## PC 15:0_20:3

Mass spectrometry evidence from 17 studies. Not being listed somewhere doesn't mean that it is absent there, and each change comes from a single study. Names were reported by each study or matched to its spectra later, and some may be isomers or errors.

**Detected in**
- blood plasma (Homo sapiens) | 3 studies
- blood plasma (Mus musculus) | 3 studies
- dried blood spots (Homo sapiens) | 1 study
- blood serum (Homo sapiens) | 1 study
- dedifferentiated liposarcoma cells (Homo sapiens) | 1 study
- superior frontal grey matter (Homo sapiens) | 1 study
- superior frontal white matter (Homo sapiens) | 1 study
- superior parietal grey matter (Homo sapiens) | 1 study
- superior parietal white matter (Homo sapiens) | 1 study
- MCF-7 cells (Homo sapiens) | 1 study
- T-47D cells (Homo sapiens) | 1 study
- A549 cells (Homo sapiens) | 1 study
- MIA PaCa-2 cells (Homo sapiens) | 1 study
- RCC4 cells (Homo sapiens) | 1 study
- HT-1080 cells (Homo sapiens) | 1 study
- heart (Mus musculus) | 1 study
- heart ventricle (Mus musculus) | 1 study
- white adipose tissue (Myotis lucifugus) | 1 study

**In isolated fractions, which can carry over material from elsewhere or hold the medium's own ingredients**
- skeletal muscle, mitochondria (Mus musculus) | 1 study
- kidney cortex, mitochondria (Rattus norvegicus) | 1 study

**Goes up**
- giredestrant plus palbociclib (7 days) vs DMSO [human MCF-7 breast cancer cells]: 1.9-fold (n=4)
- palbociclib (200 nM, 7 days) vs DMSO [human T-47D breast cancer cells]: 1.9-fold (n=4)
- giredestrant plus palbociclib (7 days) vs DMSO [human T-47D breast cancer cells]: 2.9-fold (n=4)

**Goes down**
- full-length NRF2 vs luciferase construct, both with doxycycline [human A549 lung cancer cells with doxycycline-inducible NRF2 shRNA and rescue construct]: 1.5-fold (n=4)
- alkylglycerol diet vs standard chow, in dilated cardiomyopathy [blood plasma of 26-week-old female mice]: 1.6-fold (n=7)
- alkylglycerol diet vs standard chow, in non-transgenic mice [blood plasma of 26-week-old female mice]: 1.8-fold (n=11)
- alkylglycerol diet vs standard chow, in dilated cardiomyopathy [blood plasma of 26-week-old male mice]: 1.5-fold (n=8)
- diabetic kidney disease vs healthy control [blood plasma of adult human donors]: 1.5-fold (n=15)
- diabetes vs non-diabetic controls [dried blood spots from older men]: 1.7-fold (n=5)